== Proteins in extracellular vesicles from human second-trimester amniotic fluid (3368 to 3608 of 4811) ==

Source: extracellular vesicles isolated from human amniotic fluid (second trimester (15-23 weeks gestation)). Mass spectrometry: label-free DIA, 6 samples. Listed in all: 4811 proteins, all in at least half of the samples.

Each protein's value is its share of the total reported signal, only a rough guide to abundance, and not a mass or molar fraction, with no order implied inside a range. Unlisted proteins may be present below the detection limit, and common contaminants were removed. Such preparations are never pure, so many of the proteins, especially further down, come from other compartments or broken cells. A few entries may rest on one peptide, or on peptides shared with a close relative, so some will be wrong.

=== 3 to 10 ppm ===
gene_name	accession	protein_name	known_location
AACS	Q86V21	Acetoacetyl-CoA synthetase	cytoplasm and cytosol
ABCF1	Q8NE71	ATP-binding cassette sub-family F member 1	cytoplasm and nucleus
ABO	P16442	Histo-blood group ABO system transferase	Golgi and secreted
ACADM	P11310	Medium-chain specific acyl-CoA dehydrogenase, mitochondrial	mitochondrion
ADAMTS1	Q9UHI8	A disintegrin and metalloproteinase with thrombospondin motifs 1	secreted and extracellular space
ADAMTS19	Q8TE59	A disintegrin and metalloproteinase with thrombospondin motifs 19	secreted and extracellular space
AGTRAP	Q6RW13	Type-1 angiotensin II receptor-associated protein	endoplasmic reticulum and Golgi
AGXT2	Q9BYV1	Alanine--glyoxylate aminotransferase 2, mitochondrial	mitochondrion
AK2	P54819	Adenylate kinase 2, mitochondrial	mitochondrion
AMPD3	Q01432	AMP deaminase 3	
AMY1B/AMY1C/AMY1A	P0DTE7	Alpha-amylase 1B	secreted
ANGPTL6	Q8NI99	Angiopoietin-related protein 6	secreted
AP1G2	O75843	AP-1 complex subunit gamma-like 2	Golgi and cytoplasmic vesicle membrane
AP3S1	Q92572	AP-3 complex subunit sigma-1	Golgi and cytoplasmic vesicle membrane
ARAP1	Q96P48	Arf-GAP with Rho-GAP domain, ANK repeat and PH domain-containing protein 1	cytoplasm and Golgi
ARFGAP3	Q9NP61	ADP-ribosylation factor GTPase-activating protein 3	cytoplasm and Golgi
ARHGEF7	Q14155	Rho guanine nucleotide exchange factor 7	cell junction and focal adhesion
ARIH1	Q9Y4X5	E3 ubiquitin-protein ligase ARIH1	cytoplasm and nucleus
ASAP2	O43150	Arf-GAP with SH3 domain, ANK repeat and PH domain-containing protein 2	cytoplasm and Golgi
ASMTL	O95671	Probable bifunctional dTTP/UTP pyrophosphatase/methyltransferase protein	
ASPSCR1	Q9BZE9	Tether containing UBX domain for GLUT4	endomembrane system and endoplasmic reticulum
ATP6V1F	Q16864	V-type proton ATPase subunit F	cytoplasmic vesicle and secretory vesicle
AVL9	Q8NBF6	Late secretory pathway protein AVL9 homolog	recycling endosome and membrane
B4GALT2	O60909	Beta-1,4-galactosyltransferase 2	Golgi
B4GALT7	Q9UBV7	Beta-1,4-galactosyltransferase 7	Golgi
C1GALT1C1	Q96EU7	C1GALT1-specific chaperone 1	membrane
C1QBP	Q07021	Complement component 1 Q subcomponent-binding protein, mitochondrial	mitochondrion and nucleus
C2CD5	Q86YS7	C2 domain-containing protein 5	cytoplasmic vesicle membrane and cytoplasm
C6orf132	Q5T0Z8	Uncharacterized protein C6orf132	
CCDC6	Q16204	Coiled-coil domain-containing protein 6	cytoplasm and cytoskeleton
CD44	P16070	CD44 antigen	cell membrane and cell projection
CDK5RAP3	Q96JB5	CDK5 regulatory subunit-associated protein 3	endoplasmic reticulum and cytoplasm
CHORDC1	Q9UHD1	Cysteine and histidine-rich domain-containing protein 1	
CIAO3	Q9H6Q4	Cytosolic iron-sulfur assembly component 3	
CILK1	Q9UPZ9	Serine/threonine-protein kinase ICK	nucleus and cytoplasm
CLCN3	P51790	H(+)/Cl(-) exchange transporter 3	early endosome membrane and late endosome membrane
CMPK2	Q5EBM0	UMP-CMP kinase 2, mitochondrial	mitochondrion
CNN2	Q99439	Calponin-2	
COL9A1	P20849	Collagen alpha-1(IX) chain	secreted and extracellular space
COMMD4	Q9H0A8	COMM domain-containing protein 4	cytoplasm and nucleus
COPS7B	Q9H9Q2	COP9 signalosome complex subunit 7b	cytoplasm and nucleus
CPAMD8	Q8IZJ3	C3 and PZP-like alpha-2-macroglobulin domain-containing protein 8	secreted and cell membrane
CPSF6	Q16630	Cleavage and polyadenylation specificity factor subunit 6	nucleus and nucleoplasm
CSDE1	O75534	Cold shock domain-containing protein E1	cytoplasm and stress granule
CSNK1D	P48730	Casein kinase I isoform delta	cytoplasm and nucleus
CTDSPL	O15194	CTD small phosphatase-like protein	nucleus
CTPS1	P17812	CTP synthase 1	cytoplasm and cytosol
CTSG	P08311	Cathepsin G	cell membrane and cytoplasmic granule
DBH	P09172	Dopamine beta-hydroxylase	cytoplasmic vesicle and secretory vesicle lumen
DCPS	Q96C86	m7GpppX diphosphatase	cytoplasm and nucleus
DCTN5	Q9BTE1	Dynactin subunit 5	cytoplasm and cytoskeleton
DDX60	Q8IY21	Probable ATP-dependent RNA helicase DDX60	cytoplasm
DGKA	P23743	Diacylglycerol kinase alpha	cytoplasm and cytosol
DHRS1	Q96LJ7	Dehydrogenase/reductase SDR family member 1	endoplasmic reticulum
DNAJA4	Q8WW22	DnaJ homolog subfamily A member 4	membrane
DPM1	O60762	Dolichol-phosphate mannosyltransferase subunit 1	endoplasmic reticulum
DTX4	Q9Y2E6	E3 ubiquitin-protein ligase DTX4	cytoplasm
ECI1	P42126	Enoyl-CoA delta isomerase 1, mitochondrial	mitochondrion
EIF2B2	P49770	Translation initiation factor eIF2B subunit beta	cytoplasm and cytosol
EMID1	Q96A84	EMI domain-containing protein 1	secreted and extracellular space
EPB41	P11171	Protein 4.1	cytoplasm and cytoskeleton
EPHB3	P54753	Ephrin type-B receptor 3	cell membrane and cell projection
EPS15L1	Q9UBC2	Epidermal growth factor receptor substrate 15-like 1	cell membrane and nucleus
ERBB2	P04626	Receptor tyrosine-protein kinase erbB-2	cell membrane and cell projection
ERLIN1	O75477	Erlin-1	endoplasmic reticulum
EXOC6B	Q9Y2D4	Exocyst complex component 6B	
FAM120A	Q9NZB2	Constitutive coactivator of PPAR-gamma-like protein 1	cytoplasm and cell membrane
FAT1	Q14517	Protocadherin Fat 1	cell membrane and nucleus
FBXO17	Q96EF6	F-box only protein 17	
FCHO2	Q0JRZ9	F-BAR domain only protein 2	membrane and clathrin-coated pit
FER1L5	A0AVI2	Fer-1-like protein 5	cell membrane and membrane
FER1L6	Q2WGJ9	Fer-1-like protein 6	membrane
FNBP1L	Q5T0N5	Formin-binding protein 1-like	cytoplasm and cytoskeleton
FRYL	O94915	Protein furry homolog-like	
FYN	P06241	Tyrosine-protein kinase Fyn	cytoplasm and nucleus
GAS6	Q14393	Growth arrest-specific protein 6	secreted
GATD1	Q8NB37	Glutamine amidotransferase-like class 1 domain-containing protein 1	secreted and early endosome
GBP2	P32456	Guanylate-binding protein 2	cytoplasmic vesicle membrane and Golgi
GCLM	P48507	Glutamate--cysteine ligase regulatory subunit	
GDF15	Q99988	Growth/differentiation factor 15	secreted
GFAP	P14136	Glial fibrillary acidic protein	cytoplasm
GFRA3	O60609	GDNF family receptor alpha-3	cell membrane
GGT7	Q9UJ14	Glutathione hydrolase 7	membrane
GLTP	Q9NZD2	Glycolipid transfer protein	cytoplasm
GMFG	O60234	Glia maturation factor gamma	
GUCY2C	P25092	Guanylyl cyclase C	cell membrane and endoplasmic reticulum
GULP1	Q9UBP9	PTB domain-containing engulfment adapter protein 1	cytoplasm
HCFC1	P51610	Host cell factor 1	cytoplasm and nucleus
HDAC2	Q92769	Histone deacetylase 2	nucleus and cytoplasm
HDHD2	Q9H0R4	Haloacid dehalogenase-like hydrolase domain-containing protein 2	
HNRNPAB	Q99729	Heterogeneous nuclear ribonucleoprotein A/B	nucleus and cytoplasm
HOOK1	Q9UJC3	Protein Hook homolog 1	cytoplasm and cytoskeleton
HS1BP3	Q53T59	HCLS1-binding protein 3	
ICOSLG	O75144	ICOS ligand	cell membrane
IFT46	Q9NQC8	Intraflagellar transport protein 46 homolog	cytoplasm and cytoskeleton
IFT70A	Q86WT1	Intraflagellar transport protein 70A	cell projection and cilium
IFT70B	Q8N4P2	Intraflagellar transport protein 70B	cell projection and cilium
IFT81	Q8WYA0	Intraflagellar transport protein 81 homolog	cell projection and cilium
IGF2BP2	Q9Y6M1	Insulin-like growth factor 2 mRNA-binding protein 2	nucleus and cytoplasm
IGHV3-35	A0A0C4DH35	Probable non-functional immunoglobulin heavy variable 3-35	secreted and cell membrane
INF2	Q27J81	Inverted formin-2	cytoplasm and perinuclear region
INPPL1	O15357	Phosphatidylinositol 3,4,5-trisphosphate 5-phosphatase 2	cytoplasm and cytosol
ITGA6	P23229	Integrin alpha-6	cell membrane
KIFAP3	Q92845	Kinesin-associated protein 3	
KIFBP	Q96EK5	KIF-binding protein	cytoplasm and cytoskeleton
KIRREL1	Q96J84	Kin of IRRE-like protein 1	cell membrane
KLC4	Q9NSK0	Kinesin light chain 4	cytoplasm and cytoskeleton
KPNA6	O60684	Importin subunit alpha-7	
KRTDAP	P60985	Keratinocyte differentiation-associated protein	secreted
LACTB2	Q53H82	Endoribonuclease LACTB2	mitochondrion
LAMA1	P25391	Laminin subunit alpha-1	secreted and extracellular space
LAMA4	Q16363	Laminin subunit alpha-4	secreted and extracellular space
LDLRAP1	Q5SW96	Low density lipoprotein receptor adapter protein 1	cytoplasm
LONP1	P36776	Lon protease homolog, mitochondrial	mitochondrion
LRRC19	Q9H756	Leucine-rich repeat-containing protein 19	membrane
LXN	Q9BS40	Latexin	cytoplasm
LZTFL1	Q9NQ48	Leucine zipper transcription factor-like protein 1	cytoplasm
MAPK9	P45984	Mitogen-activated protein kinase 9	cytoplasm and nucleus
MATN4	O95460	Matrilin-4	secreted
METRN	Q9UJH8	Meteorin	secreted
METTL26	Q96S19	Methyltransferase-like 26	
MPDZ	O75970	Multiple PDZ domain protein	cell membrane and apical cell membrane
MTHFS	P49914	5-formyltetrahydrofolate cyclo-ligase	cytoplasm
MTMR2	Q13614	Phosphatidylinositol-3,5-bisphosphate 3-phosphatase MTMR2	cytoplasm and early endosome membrane
MYO7A	Q13402	Unconventional myosin-VIIa	cytoplasm and cell cortex
N4BP1	O75113	NEDD4-binding protein 1	cytoplasm and cytosol
NAA10/NAA11	P41227	N-alpha-acetyltransferase 10	cytoplasm and nucleus
NAE1	Q13564	NEDD8-activating enzyme E1 regulatory subunit	cell membrane
NDUFS8	O00217	NADH dehydrogenase [ubiquinone] iron-sulfur protein 8, mitochondrial	mitochondrion
NF1	P21359	Neurofibromin	nucleus and nucleolus
NIPSNAP2	O75323	Protein NipSnap homolog 2	mitochondrion
NOP56	O00567	Nucleolar protein 56	nucleus and nucleolus
NRBP1	Q9UHY1	Nuclear receptor-binding protein	cytoplasm and cell cortex
NT5C1B	Q96P26	Cytosolic 5'-nucleotidase 1B	cytoplasm
NT5DC1	Q5TFE4	5'-nucleotidase domain-containing protein 1	
NUDT1	P36639	Oxidized purine nucleoside triphosphate hydrolase	cytoplasm and cytosol
NUDT16L1	Q9BRJ7	Tudor-interacting repair regulator protein	nucleus
OSBPL9	Q96SU4	Oxysterol-binding protein-related protein 9	late endosome membrane and Golgi
PANK4	Q9NVE7	4'-phosphopantetheine phosphatase	cytoplasm
PCDH1	Q08174	Protocadherin-1	cell junction and cell membrane
PDHB	P11177	Pyruvate dehydrogenase E1 component subunit beta, mitochondrial	mitochondrion
PDXP	Q96GD0	Chronophin	cytoplasm and cytosol
PDZK1IP1	Q13113	PDZK1-interacting protein 1	apical cell membrane
PGLYRP1	O75594	Peptidoglycan recognition protein 1	secreted and cytoplasmic granule
PHETA1	Q8N4B1	Sesquipedalian-1	early endosome and recycling endosome
PHLDA3	Q9Y5J5	Pleckstrin homology-like domain family A member 3	cytoplasm and membrane
PHYHD1	Q5SRE7	Phytanoyl-CoA dioxygenase domain-containing protein 1	
PIP5K1A	Q99755	Phosphatidylinositol 4-phosphate 5-kinase type-1 alpha	cell membrane and cytoplasm
PIR	O00625	Pirin	nucleus and cytoplasm
PKP2	Q99959	Plakophilin-2	nucleus and cell junction
PODNL1	Q6PEZ8	Podocan-like protein 1	secreted and extracellular space
PPA2	Q9H2U2	Inorganic pyrophosphatase 2, mitochondrial	mitochondrion
PPP2R3A/PPP2R3B	Q06190	Serine/threonine-protein phosphatase 2A regulatory subunit B'' subunit alpha	
PPP2R5E	Q16537	Serine/threonine-protein phosphatase 2A 56 kDa regulatory subunit epsilon isoform	cytoplasm
PPP5C	P53041	Serine/threonine-protein phosphatase 5	nucleus and cytoplasm
PRPS2	P11908	Ribose-phosphate pyrophosphokinase 2	
PRSS35	Q8N3Z0	Inactive serine protease 35	secreted
PSMB10	P40306	Proteasome subunit beta type-10	cytoplasm and nucleus
PSMD9	O00233	26S proteasome non-ATPase regulatory subunit 9	
PSMG2	Q969U7	Proteasome assembly chaperone 2	nucleus
PSMG3	Q9BT73	Proteasome assembly chaperone 3	
PSPC1	Q8WXF1	Paraspeckle component 1	nucleus and nucleolus
PUDP	Q08623	Pseudouridine-5'-phosphatase	
RAB3A	P20336	Ras-related protein Rab-3A	cytoplasm and cytosol
RAB4B	P61018	Ras-related protein Rab-4B	cell membrane and early endosome membrane
RABL6	Q3YEC7	Rab-like protein 6	cytoplasm and nucleus
RAE1	P78406	mRNA export factor RAE1	cytoplasm and nucleus
RASA1	P20936	Ras GTPase-activating protein 1	cytoplasm
RBX1	P62877	E3 ubiquitin-protein ligase RBX1	cytoplasm and nucleus
RDH14	Q9HBH5	Retinol dehydrogenase 14	
RFK	Q969G6	Riboflavin kinase	cytoplasm
RIPK1	Q13546	Receptor-interacting serine/threonine-protein kinase 1	cytoplasm and cell membrane
RNASET2	O00584	Ribonuclease T2	secreted and lysosome
RNF213	Q63HN8	E3 ubiquitin-protein ligase RNF213	cytoplasm and cytosol
RPA1	P27694	Replication protein A 70 kDa DNA-binding subunit	nucleus and pml body
RPIA	P49247	Ribose-5-phosphate isomerase	
RPS21	P63220	Small ribosomal subunit protein eS21	cytoplasm and cytosol
RRM2B	Q7LG56	Ribonucleoside-diphosphate reductase subunit M2 B	cytoplasm and nucleus
RSPH1	Q8WYR4	Radial spoke head 1 homolog	cytoplasm and chromosome
SCGB2A1	O75556	Mammaglobin-B	secreted
SEMA6A	Q9H2E6	Semaphorin-6A	cell membrane
SERINC1	Q9NRX5	Serine incorporator 1	endoplasmic reticulum
SGCE	O43556	Epsilon-sarcoglycan	cell membrane and sarcolemma
SGK3	Q96BR1	Serine/threonine-protein kinase Sgk3	cytoplasmic vesicle and early endosome
SH3GLB1	Q9Y371	Endophilin-B1	cytoplasm and Golgi
SH3YL1	Q96HL8	SH3 domain-containing YSC84-like protein 1	
SIRT2	Q8IXJ6	NAD-dependent protein deacetylase sirtuin-2	nucleus and cytoplasm
SLC1A2	P43004	Excitatory amino acid transporter 2	cell membrane
SLC29A4	Q7RTT9	Equilibrative nucleoside transporter 4	cell membrane and apical cell membrane
SLCO1B3	Q9NPD5	Solute carrier organic anion transporter family member 1B3	basolateral cell membrane and basal cell membrane
SNX1	Q13596	Sorting nexin-1	endosome membrane and Golgi
SNX30	Q5VWJ9	Sorting nexin-30	early endosome membrane
SNX4	O95219	Sorting nexin-4	early endosome membrane
SOWAHC	Q53LP3	Ankyrin repeat domain-containing protein SOWAHC	
SPAG6	O75602	Sperm-associated antigen 6	cytoplasm and cytoskeleton
SPCS3	P61009	Signal peptidase complex subunit 3	endoplasmic reticulum
SQOR	Q9Y6N5	Sulfide:quinone oxidoreductase, mitochondrial	mitochondrion
SRP54	P61011	Signal recognition particle subunit SRP54	nucleus and cytoplasm
ST6GALNAC5	Q9BVH7	Alpha-N-acetylgalactosaminide alpha-2,6-sialyltransferase 5	Golgi
STC1	P52823	Stanniocalcin-1	secreted
SWAP70	Q9UH65	Switch-associated protein 70	cytoplasm and cell membrane
SYNGR1	O43759	Synaptogyrin-1	cytoplasmic vesicle and secretory vesicle
SYT7	O43581	Synaptotagmin-7	cell membrane and presynaptic cell membrane
SYTL1	Q8IYJ3	Synaptotagmin-like protein 1	cell membrane
TBC1D24	Q9ULP9	TBC1 domain family member 24	cell membrane and cytoplasm
TC2N	Q8N9U0	Tandem C2 domains nuclear protein	nucleus
THOC6	Q86W42	THO complex subunit 6	nucleus
THYN1	Q9P016	Thymocyte nuclear protein 1	nucleus
TIGD7	Q6NT04	Tigger transposable element-derived protein 7	nucleus
TMED5	Q9Y3A6	Transmembrane emp24 domain-containing protein 5	endoplasmic reticulum and Golgi
TMEM123	Q8N131	Porimin	membrane
TMEM222	Q9H0R3	Transmembrane protein 222	membrane and cell projection
TMEM231	Q9H6L2	Transmembrane protein 231	cell projection and cilium membrane
TMEM33	P57088	Transmembrane protein 33	endoplasmic reticulum and melanosome
TMT1A	Q9H8H3	Thiol S-methyltransferase TMT1A	lipid droplet and endoplasmic reticulum
TMT1B	Q6UX53	Thiol S-methyltransferase TMT1B	endoplasmic reticulum and lipid droplet
TNK1	Q13470	Non-receptor tyrosine-protein kinase TNK1	cytoplasm and membrane
TOR1A	O14656	Torsin-1A	endoplasmic reticulum and nucleus
TRAF3IP1	Q8TDR0	TRAF3-interacting protein 1	cytoplasm and cytoskeleton
TRAPPC9	Q96Q05	Trafficking protein particle complex subunit 9	Golgi and endoplasmic reticulum
TRNT1	Q96Q11	CCA tRNA nucleotidyltransferase 1, mitochondrial	mitochondrion and cytoplasm
TTC39B	Q5VTQ0	Tetratricopeptide repeat protein 39B	
TUBB4A	P04350	Tubulin beta-4A chain	cytoplasm and cytoskeleton
TXNDC5	Q8NBS9	Thioredoxin domain-containing protein 5	endoplasmic reticulum
UBA5	Q9GZZ9	Ubiquitin-like modifier-activating enzyme 5	cytoplasm and nucleus
UBASH3B	Q8TF42	Ubiquitin-associated and SH3 domain-containing protein B	cytoplasm and nucleus
UBXN1	Q04323	UBX domain-containing protein 1	cytoplasm
UQCR10	Q9UDW1	Cytochrome b-c1 complex subunit 9	mitochondrion
UQCRC2	P22695	Cytochrome b-c1 complex subunit 2, mitochondrial	mitochondrion
UQCRQ	O14949	Cytochrome b-c1 complex subunit 8	mitochondrion
USP10	Q14694	Ubiquitin carboxyl-terminal hydrolase 10	cytoplasm and nucleus
USP24	Q9UPU5	Ubiquitin carboxyl-terminal hydrolase 24	
VAC14	Q08AM6	Protein VAC14 homolog	endosome membrane and microsome membrane
VAPA	Q9P0L0	Vesicle-associated membrane protein-associated protein A	endoplasmic reticulum and cell membrane
VPS35L	Q7Z3J2	VPS35 endosomal protein-sorting factor-like	membrane and endosome
VPS51	Q9UID3	Vacuolar protein sorting-associated protein 51 homolog	Golgi and recycling endosome
VPS9D1	Q9Y2B5	VPS9 domain-containing protein 1	
VWA7	Q9Y334	von Willebrand factor A domain-containing protein 7	secreted
WDR35	Q9P2L0	WD repeat-containing protein 35	cytoplasm and cytoskeleton
WDR44	Q5JSH3	WD repeat-containing protein 44	cytoplasm and cytosol
ZNF891	A8MT65	Zinc finger protein 891	nucleus